I79_019512, Eukaryotic translation initiation factor 3 subunit C in Cricetulus griseus [G3I7L9]

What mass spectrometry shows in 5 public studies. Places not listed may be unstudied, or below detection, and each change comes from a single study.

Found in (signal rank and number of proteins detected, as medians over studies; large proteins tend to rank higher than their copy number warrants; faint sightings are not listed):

- CHO-K1 cells  no. 1000 of 4400 (3 studies, 760 to 1200)
- CHO-K1GS cells  no. 1100 of 4700 (1 study)

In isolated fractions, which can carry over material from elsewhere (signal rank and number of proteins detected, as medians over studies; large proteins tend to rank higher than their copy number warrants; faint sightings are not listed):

- CHO cells, culture medium  no. 400 of 1400 (1 study)
- CHO cells, subcellular fractions pooled  no. 1100 of 4600 (1 study)